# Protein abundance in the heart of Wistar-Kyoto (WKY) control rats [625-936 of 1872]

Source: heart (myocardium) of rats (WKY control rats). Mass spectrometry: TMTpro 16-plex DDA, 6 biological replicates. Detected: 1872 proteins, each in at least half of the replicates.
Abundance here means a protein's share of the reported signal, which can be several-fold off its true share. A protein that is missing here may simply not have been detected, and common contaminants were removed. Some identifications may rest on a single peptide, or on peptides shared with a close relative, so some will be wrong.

{"rank": 625, "symbol": "C4", "amount (ppm)": 93}
{"rank": 626, "symbol": "Rala", "amount (ppm)": 93}
{"rank": 627, "symbol": "Cyb5a", "amount (ppm)": 93}
{"rank": 628, "symbol": "Ostf1", "amount (ppm)": 92}
{"rank": 629, "symbol": "Pdp1", "amount (ppm)": 92}
{"rank": 630, "symbol": "Lap3", "amount (ppm)": 91}
{"rank": 631, "symbol": "Sar1b", "amount (ppm)": 91}
{"rank": 632, "symbol": "Khsrp", "amount (ppm)": 91}
{"rank": 633, "symbol": "Rps11", "amount (ppm)": 91}
{"rank": 634, "symbol": "Clpx", "amount (ppm)": 91}
{"rank": 635, "symbol": "Psma7", "amount (ppm)": 91}
{"rank": 636, "symbol": "Dync1h1", "amount (ppm)": 91}
{"rank": 637, "symbol": "Auh", "amount (ppm)": 91}
{"rank": 638, "symbol": "Pdap1", "amount (ppm)": 91}
{"rank": 639, "symbol": "Qki", "amount (ppm)": 90}
{"rank": 640, "symbol": "Rpl23", "amount (ppm)": 90}
{"rank": 641, "symbol": "Rps2", "amount (ppm)": 90}
{"rank": 642, "symbol": "Crkl", "amount (ppm)": 90}
{"rank": 643, "symbol": "Mt-cyb", "amount (ppm)": 90}
{"rank": 644, "symbol": "Pura", "amount (ppm)": 89}
{"rank": 645, "symbol": "Tpm3", "amount (ppm)": 89}
{"rank": 646, "symbol": "Pcyt1a", "amount (ppm)": 89}
{"rank": 647, "symbol": "Myo1c", "amount (ppm)": 89}
{"rank": 648, "symbol": "Lmnb1", "amount (ppm)": 89}
{"rank": 649, "symbol": "Rps18", "amount (ppm)": 89}
{"rank": 650, "symbol": "Ube2g1", "amount (ppm)": 89}
{"rank": 651, "symbol": "Cops4", "amount (ppm)": 88}
{"rank": 652, "symbol": "Akr1a1", "amount (ppm)": 88}
{"rank": 653, "symbol": "Psmc2", "amount (ppm)": 88}
{"rank": 654, "symbol": "Ttgn1", "amount (ppm)": 88}
{"rank": 655, "symbol": "Psmc4", "amount (ppm)": 88}
{"rank": 656, "symbol": "Pgd", "amount (ppm)": 87}
{"rank": 657, "symbol": "Bdh1", "amount (ppm)": 87}
{"rank": 658, "symbol": "Timm9", "amount (ppm)": 87}
{"rank": 659, "symbol": "Psip1", "amount (ppm)": 87}
{"rank": 660, "symbol": "Gja1", "amount (ppm)": 86}
{"rank": 661, "symbol": "Ndufb1", "amount (ppm)": 86}
{"rank": 662, "symbol": "Crp", "amount (ppm)": 86}
{"rank": 663, "symbol": "Aldh5a1", "amount (ppm)": 86}
{"rank": 664, "symbol": "Nup62", "amount (ppm)": 85}
{"rank": 665, "symbol": "Rps8", "amount (ppm)": 85}
{"rank": 666, "symbol": "P20759", "amount (ppm)": 85}
{"rank": 667, "symbol": "Sdhaf2", "amount (ppm)": 85}
{"rank": 668, "symbol": "Synj2bp", "amount (ppm)": 85}
{"rank": 669, "symbol": "Lyrm7", "amount (ppm)": 85}
{"rank": 670, "symbol": "Isoc1", "amount (ppm)": 84}
{"rank": 671, "symbol": "Gmpr", "amount (ppm)": 84}
{"rank": 672, "symbol": "Xdh", "amount (ppm)": 83}
{"rank": 673, "symbol": "F2", "amount (ppm)": 82}
{"rank": 674, "symbol": "Nherf2", "amount (ppm)": 82}
{"rank": 675, "symbol": "Stmn1", "amount (ppm)": 82}
{"rank": 676, "symbol": "Eif4a2", "amount (ppm)": 82}
{"rank": 677, "symbol": "Ndufaf4", "amount (ppm)": 82}
{"rank": 678, "symbol": "Csrp1", "amount (ppm)": 81}
{"rank": 679, "symbol": "Armt1", "amount (ppm)": 81}
{"rank": 680, "symbol": "Rpl23a", "amount (ppm)": 81}
{"rank": 681, "symbol": "Sh3glb1", "amount (ppm)": 81}
{"rank": 682, "symbol": "Akap12", "amount (ppm)": 80}
{"rank": 683, "symbol": "Eef1g", "amount (ppm)": 80}
{"rank": 684, "symbol": "Clip1", "amount (ppm)": 79}
{"rank": 685, "symbol": "Eif3a", "amount (ppm)": 79}
{"rank": 686, "symbol": "Tinagl1", "amount (ppm)": 79}
{"rank": 687, "symbol": "Atp1b3", "amount (ppm)": 79}
{"rank": 688, "symbol": "Hnrnpm", "amount (ppm)": 79}
{"rank": 689, "symbol": "Vars1", "amount (ppm)": 79}
{"rank": 690, "symbol": "Slc2a4", "amount (ppm)": 79}
{"rank": 691, "symbol": "Tmod2", "amount (ppm)": 79}
{"rank": 692, "symbol": "Arhgdia", "amount (ppm)": 78}
{"rank": 693, "symbol": "Pea15", "amount (ppm)": 78}
{"rank": 694, "symbol": "Arf3", "amount (ppm)": 77}
{"rank": 695, "symbol": "Pdlim4", "amount (ppm)": 77}
{"rank": 696, "symbol": "Alpl", "amount (ppm)": 77}
{"rank": 697, "symbol": "Mlycd", "amount (ppm)": 77}
{"rank": 698, "symbol": "Rps9", "amount (ppm)": 76}
{"rank": 699, "symbol": "Hyou1", "amount (ppm)": 76}
{"rank": 700, "symbol": "Tubb5", "amount (ppm)": 76}
{"rank": 701, "symbol": "Coq5", "amount (ppm)": 76}
{"rank": 702, "symbol": "Cct5", "amount (ppm)": 76}
{"rank": 703, "symbol": "Ube2d3", "amount (ppm)": 75}
{"rank": 704, "symbol": "Anxa4", "amount (ppm)": 75}
{"rank": 705, "symbol": "Mtus1", "amount (ppm)": 75}
{"rank": 706, "symbol": "Bckdk", "amount (ppm)": 75}
{"rank": 707, "symbol": "Uchl3", "amount (ppm)": 74}
{"rank": 708, "symbol": "Mpi", "amount (ppm)": 74}
{"rank": 709, "symbol": "Gfm1", "amount (ppm)": 74}
{"rank": 710, "symbol": "Fn1", "amount (ppm)": 74}
{"rank": 711, "symbol": "Cnn1", "amount (ppm)": 74}
{"rank": 712, "symbol": "Lyrm9", "amount (ppm)": 74}
{"rank": 713, "symbol": "Rps23", "amount (ppm)": 74}
{"rank": 714, "symbol": "Bcam", "amount (ppm)": 74}
{"rank": 715, "symbol": "Pxn", "amount (ppm)": 73}
{"rank": 716, "symbol": "Lmod2", "amount (ppm)": 73}
{"rank": 717, "symbol": "Ppp1r14b", "amount (ppm)": 73}
{"rank": 718, "symbol": "Hpcal1", "amount (ppm)": 72}
{"rank": 719, "symbol": "Snx3", "amount (ppm)": 72}
{"rank": 720, "symbol": "Thop1", "amount (ppm)": 71}
{"rank": 721, "symbol": "Pitpna", "amount (ppm)": 71}
{"rank": 722, "symbol": "Ghitm", "amount (ppm)": 71}
{"rank": 723, "symbol": "Rpl31", "amount (ppm)": 71}
{"rank": 724, "symbol": "Xpnpep1", "amount (ppm)": 71}
{"rank": 725, "symbol": "Fam136a", "amount (ppm)": 70}
{"rank": 726, "symbol": "Comt", "amount (ppm)": 70}
{"rank": 727, "symbol": "Ptms", "amount (ppm)": 70}
{"rank": 728, "symbol": "Ehd3", "amount (ppm)": 69}
{"rank": 729, "symbol": "Set", "amount (ppm)": 69}
{"rank": 730, "symbol": "Rpl11", "amount (ppm)": 69}
{"rank": 731, "symbol": "D2hgdh", "amount (ppm)": 69}
{"rank": 732, "symbol": "Scn4b", "amount (ppm)": 69}
{"rank": 733, "symbol": "Septin8", "amount (ppm)": 69}
{"rank": 734, "symbol": "Tomm22", "amount (ppm)": 69}
{"rank": 735, "symbol": "Psme2", "amount (ppm)": 69}
{"rank": 736, "symbol": "Pyroxd2", "amount (ppm)": 69}
{"rank": 737, "symbol": "Ppp1r12a", "amount (ppm)": 68}
{"rank": 738, "symbol": "Zc3h15", "amount (ppm)": 68}
{"rank": 739, "symbol": "Lrpap1", "amount (ppm)": 68}
{"rank": 740, "symbol": "Lias", "amount (ppm)": 68}
{"rank": 741, "symbol": "Ssb", "amount (ppm)": 67}
{"rank": 742, "symbol": "Itga7", "amount (ppm)": 67}
{"rank": 743, "symbol": "Gadd45gip1", "amount (ppm)": 67}
{"rank": 744, "symbol": "Gpt", "amount (ppm)": 67}
{"rank": 745, "symbol": "Lpl", "amount (ppm)": 66}
{"rank": 746, "symbol": "Gstm7", "amount (ppm)": 66}
{"rank": 747, "symbol": "Banf1", "amount (ppm)": 66}
{"rank": 748, "symbol": "Prph", "amount (ppm)": 66}
{"rank": 749, "symbol": "Pc", "amount (ppm)": 65}
{"rank": 750, "symbol": "Syncrip", "amount (ppm)": 65}
{"rank": 751, "symbol": "Eif3c", "amount (ppm)": 65}
{"rank": 752, "symbol": "Klhl41", "amount (ppm)": 64}
{"rank": 753, "symbol": "Rack1", "amount (ppm)": 64}
{"rank": 754, "symbol": "Hdgfl3", "amount (ppm)": 64}
{"rank": 755, "symbol": "Hdgf", "amount (ppm)": 64}
{"rank": 756, "symbol": "Cnn3", "amount (ppm)": 64}
{"rank": 757, "symbol": "Dek", "amount (ppm)": 63}
{"rank": 758, "symbol": "Cct2", "amount (ppm)": 63}
{"rank": 759, "symbol": "Ppp1r7", "amount (ppm)": 63}
{"rank": 760, "symbol": "Palm", "amount (ppm)": 63}
{"rank": 761, "symbol": "Trim28", "amount (ppm)": 63}
{"rank": 762, "symbol": "Ppp3cb", "amount (ppm)": 62}
{"rank": 763, "symbol": "Trap1", "amount (ppm)": 62}
{"rank": 764, "symbol": "Pon1", "amount (ppm)": 62}
{"rank": 765, "symbol": "Dnph1", "amount (ppm)": 62}
{"rank": 766, "symbol": "Tpp2", "amount (ppm)": 62}
{"rank": 767, "symbol": "Bpnt1", "amount (ppm)": 61}
{"rank": 768, "symbol": "Qdpr", "amount (ppm)": 61}
{"rank": 769, "symbol": "Yap1", "amount (ppm)": 61}
{"rank": 770, "symbol": "Sccpdh", "amount (ppm)": 61}
{"rank": 771, "symbol": "Nceh1", "amount (ppm)": 61}
{"rank": 772, "symbol": "Glrx2", "amount (ppm)": 60}
{"rank": 773, "symbol": "Aoc3", "amount (ppm)": 60}
{"rank": 774, "symbol": "Camk1", "amount (ppm)": 60}
{"rank": 775, "symbol": "Rwdd1", "amount (ppm)": 60}
{"rank": 776, "symbol": "Cox7c", "amount (ppm)": 60}
{"rank": 777, "symbol": "Atad3a", "amount (ppm)": 60}
{"rank": 778, "symbol": "Atg3", "amount (ppm)": 60}
{"rank": 779, "symbol": "Ist1", "amount (ppm)": 60}
{"rank": 780, "symbol": "Mrpl11", "amount (ppm)": 60}
{"rank": 781, "symbol": "Timm10", "amount (ppm)": 59}
{"rank": 782, "symbol": "Efhd2", "amount (ppm)": 58}
{"rank": 783, "symbol": "Psmc3", "amount (ppm)": 58}
{"rank": 784, "symbol": "Mrpl40", "amount (ppm)": 58}
{"rank": 785, "symbol": "Psmb5", "amount (ppm)": 58}
{"rank": 786, "symbol": "Vps4a", "amount (ppm)": 58}
{"rank": 787, "symbol": "Wipf3", "amount (ppm)": 58}
{"rank": 788, "symbol": "Csdc2", "amount (ppm)": 58}
{"rank": 789, "symbol": "Naxd", "amount (ppm)": 58}
{"rank": 790, "symbol": "Atad1", "amount (ppm)": 58}
{"rank": 791, "symbol": "Sh3glb2", "amount (ppm)": 58}
{"rank": 792, "symbol": "Psmd2", "amount (ppm)": 58}
{"rank": 793, "symbol": "Psma4", "amount (ppm)": 58}
{"rank": 794, "symbol": "Phyh", "amount (ppm)": 58}
{"rank": 795, "symbol": "S100a1", "amount (ppm)": 58}
{"rank": 796, "symbol": "Tsc22d4", "amount (ppm)": 58}
{"rank": 797, "symbol": "Pdcd6", "amount (ppm)": 57}
{"rank": 798, "symbol": "Mrpl41", "amount (ppm)": 57}
{"rank": 799, "symbol": "RT1-Aw2", "amount (ppm)": 57}
{"rank": 800, "symbol": "Grb2", "amount (ppm)": 57}
{"rank": 801, "symbol": "Kpnb1", "amount (ppm)": 57}
{"rank": 802, "symbol": "Slc27a1", "amount (ppm)": 56}
{"rank": 803, "symbol": "Kyat1", "amount (ppm)": 56}
{"rank": 804, "symbol": "Cfd", "amount (ppm)": 56}
{"rank": 805, "symbol": "Psma5", "amount (ppm)": 55}
{"rank": 806, "symbol": "Pex19", "amount (ppm)": 55}
{"rank": 807, "symbol": "Lamb2", "amount (ppm)": 55}
{"rank": 808, "symbol": "Acbd6", "amount (ppm)": 55}
{"rank": 809, "symbol": "F9", "amount (ppm)": 55}
{"rank": 810, "symbol": "Klc1", "amount (ppm)": 54}
{"rank": 811, "symbol": "Tsg101", "amount (ppm)": 54}
{"rank": 812, "symbol": "Hmbs", "amount (ppm)": 54}
{"rank": 813, "symbol": "Adk", "amount (ppm)": 54}
{"rank": 814, "symbol": "Ctnnb1", "amount (ppm)": 54}
{"rank": 815, "symbol": "Ptgr1", "amount (ppm)": 54}
{"rank": 816, "symbol": "Lyrm1", "amount (ppm)": 53}
{"rank": 817, "symbol": "Me1", "amount (ppm)": 53}
{"rank": 818, "symbol": "Mtarc2", "amount (ppm)": 53}
{"rank": 819, "symbol": "Dpep1", "amount (ppm)": 53}
{"rank": 820, "symbol": "Mt-co1", "amount (ppm)": 53}
{"rank": 821, "symbol": "Metap2", "amount (ppm)": 53}
{"rank": 822, "symbol": "Cct4", "amount (ppm)": 53}
{"rank": 823, "symbol": "Rpl12", "amount (ppm)": 52}
{"rank": 824, "symbol": "Cand1", "amount (ppm)": 52}
{"rank": 825, "symbol": "Gnb1", "amount (ppm)": 52}
{"rank": 826, "symbol": "Sec31a", "amount (ppm)": 52}
{"rank": 827, "symbol": "Rpl34", "amount (ppm)": 52}
{"rank": 828, "symbol": "Septin2", "amount (ppm)": 52}
{"rank": 829, "symbol": "Dynlrb1", "amount (ppm)": 52}
{"rank": 830, "symbol": "Coq3", "amount (ppm)": 51}
{"rank": 831, "symbol": "Kank2", "amount (ppm)": 51}
{"rank": 832, "symbol": "Gdi1", "amount (ppm)": 51}
{"rank": 833, "symbol": "Psmb1", "amount (ppm)": 51}
{"rank": 834, "symbol": "Mapk10", "amount (ppm)": 51}
{"rank": 835, "symbol": "Mtdh", "amount (ppm)": 50}
{"rank": 836, "symbol": "Cstb", "amount (ppm)": 50}
{"rank": 837, "symbol": "Limd1", "amount (ppm)": 50}
{"rank": 838, "symbol": "Glg1", "amount (ppm)": 50}
{"rank": 839, "symbol": "Arpp19", "amount (ppm)": 50}
{"rank": 840, "symbol": "Cirbp", "amount (ppm)": 50}
{"rank": 841, "symbol": "S100a10", "amount (ppm)": 50}
{"rank": 842, "symbol": "Ptbp1", "amount (ppm)": 50}
{"rank": 843, "symbol": "Aip", "amount (ppm)": 49}
{"rank": 844, "symbol": "B2m", "amount (ppm)": 49}
{"rank": 845, "symbol": "Rpl7a", "amount (ppm)": 49}
{"rank": 846, "symbol": "Tmem109", "amount (ppm)": 49}
{"rank": 847, "symbol": "Psmb7", "amount (ppm)": 49}
{"rank": 848, "symbol": "Homer1", "amount (ppm)": 49}
{"rank": 849, "symbol": "Rps7", "amount (ppm)": 49}
{"rank": 850, "symbol": "Ctbp1", "amount (ppm)": 48}
{"rank": 851, "symbol": "Clic4", "amount (ppm)": 48}
{"rank": 852, "symbol": "Agrn", "amount (ppm)": 48}
{"rank": 853, "symbol": "Vapb", "amount (ppm)": 48}
{"rank": 854, "symbol": "Cd48", "amount (ppm)": 48}
{"rank": 855, "symbol": "Tars1", "amount (ppm)": 48}
{"rank": 856, "symbol": "Rock2", "amount (ppm)": 48}
{"rank": 857, "symbol": "Tmx2", "amount (ppm)": 48}
{"rank": 858, "symbol": "Pafah1b1", "amount (ppm)": 48}
{"rank": 859, "symbol": "Coq6", "amount (ppm)": 47}
{"rank": 860, "symbol": "Ube2f", "amount (ppm)": 47}
{"rank": 861, "symbol": "Rcn2", "amount (ppm)": 47}
{"rank": 862, "symbol": "Cap2", "amount (ppm)": 47}
{"rank": 863, "symbol": "Eif4e", "amount (ppm)": 47}
{"rank": 864, "symbol": "Pgrmc2", "amount (ppm)": 47}
{"rank": 865, "symbol": "Eif2s3y", "amount (ppm)": 47}
{"rank": 866, "symbol": "Cacna2d2", "amount (ppm)": 47}
{"rank": 867, "symbol": "Gga3", "amount (ppm)": 47}
{"rank": 868, "symbol": "Pnp", "amount (ppm)": 46}
{"rank": 869, "symbol": "Amacr", "amount (ppm)": 46}
{"rank": 870, "symbol": "Dync1li1", "amount (ppm)": 46}
{"rank": 871, "symbol": "Marcksl1", "amount (ppm)": 46}
{"rank": 872, "symbol": "Adprhl1", "amount (ppm)": 46}
{"rank": 873, "symbol": "Cdc42", "amount (ppm)": 46}
{"rank": 874, "symbol": "Rpl7", "amount (ppm)": 46}
{"rank": 875, "symbol": "Ufm1", "amount (ppm)": 45}
{"rank": 876, "symbol": "Mapk1", "amount (ppm)": 45}
{"rank": 877, "symbol": "Prpsap2", "amount (ppm)": 45}
{"rank": 878, "symbol": "Rnpep", "amount (ppm)": 45}
{"rank": 879, "symbol": "Mrps7", "amount (ppm)": 45}
{"rank": 880, "symbol": "Ap2a2", "amount (ppm)": 45}
{"rank": 881, "symbol": "Coa8", "amount (ppm)": 45}
{"rank": 882, "symbol": "Coq4", "amount (ppm)": 45}
{"rank": 883, "symbol": "Rpl9", "amount (ppm)": 45}
{"rank": 884, "symbol": "Ephx2", "amount (ppm)": 45}
{"rank": 885, "symbol": "Gss", "amount (ppm)": 45}
{"rank": 886, "symbol": "Alkbh3", "amount (ppm)": 45}
{"rank": 887, "symbol": "Mrpl38", "amount (ppm)": 45}
{"rank": 888, "symbol": "Slc12a7", "amount (ppm)": 45}
{"rank": 889, "symbol": "P02761", "amount (ppm)": 44}
{"rank": 890, "symbol": "Ogt", "amount (ppm)": 44}
{"rank": 891, "symbol": "Maip1", "amount (ppm)": 44}
{"rank": 892, "symbol": "Rab1b", "amount (ppm)": 44}
{"rank": 893, "symbol": "Gstt2", "amount (ppm)": 44}
{"rank": 894, "symbol": "Msrb2", "amount (ppm)": 44}
{"rank": 895, "symbol": "Hmgn2", "amount (ppm)": 44}
{"rank": 896, "symbol": "Ero1a", "amount (ppm)": 43}
{"rank": 897, "symbol": "Cul5", "amount (ppm)": 43}
{"rank": 898, "symbol": "Pir", "amount (ppm)": 42}
{"rank": 899, "symbol": "Optn", "amount (ppm)": 42}
{"rank": 900, "symbol": "Stk24", "amount (ppm)": 42}
{"rank": 901, "symbol": "Hnrnpu", "amount (ppm)": 42}
{"rank": 902, "symbol": "Camk2d", "amount (ppm)": 42}
{"rank": 903, "symbol": "Ywhah", "amount (ppm)": 42}
{"rank": 904, "symbol": "Gpx4", "amount (ppm)": 42}
{"rank": 905, "symbol": "Gmfb", "amount (ppm)": 42}
{"rank": 906, "symbol": "Strap", "amount (ppm)": 42}
{"rank": 907, "symbol": "Rtn3", "amount (ppm)": 41}
{"rank": 908, "symbol": "Nedd4", "amount (ppm)": 41}
{"rank": 909, "symbol": "Sdhaf3", "amount (ppm)": 41}
{"rank": 910, "symbol": "Tbrg4", "amount (ppm)": 41}
{"rank": 911, "symbol": "Ilf3", "amount (ppm)": 41}
{"rank": 912, "symbol": "Akr1c9", "amount (ppm)": 41}
{"rank": 913, "symbol": "Tor1aip1", "amount (ppm)": 41}
{"rank": 914, "symbol": "Tomm34", "amount (ppm)": 41}
{"rank": 915, "symbol": "Hmox2", "amount (ppm)": 41}
{"rank": 916, "symbol": "Chp1", "amount (ppm)": 40}
{"rank": 917, "symbol": "Tkt", "amount (ppm)": 40}
{"rank": 918, "symbol": "Emd", "amount (ppm)": 40}
{"rank": 919, "symbol": "Pak2", "amount (ppm)": 40}
{"rank": 920, "symbol": "Map2k1", "amount (ppm)": 40}
{"rank": 921, "symbol": "Dnaja2", "amount (ppm)": 39}
{"rank": 922, "symbol": "Lin7c", "amount (ppm)": 39}
{"rank": 923, "symbol": "Rpl18", "amount (ppm)": 39}
{"rank": 924, "symbol": "Ppp1r14c", "amount (ppm)": 39}
{"rank": 925, "symbol": "Rpl19", "amount (ppm)": 39}
{"rank": 926, "symbol": "Rps3", "amount (ppm)": 39}
{"rank": 927, "symbol": "Mcrip1", "amount (ppm)": 39}
{"rank": 928, "symbol": "Cav2", "amount (ppm)": 39}
{"rank": 929, "symbol": "Pmpcb", "amount (ppm)": 39}
{"rank": 930, "symbol": "Gpx3", "amount (ppm)": 38}
{"rank": 931, "symbol": "Thtpa", "amount (ppm)": 38}
{"rank": 932, "symbol": "Rbp4", "amount (ppm)": 38}
{"rank": 933, "symbol": "Lancl1", "amount (ppm)": 38}
{"rank": 934, "symbol": "Eif5", "amount (ppm)": 38}
{"rank": 935, "symbol": "Psap", "amount (ppm)": 38}
{"rank": 936, "symbol": "Uqcc2", "amount (ppm)": 38}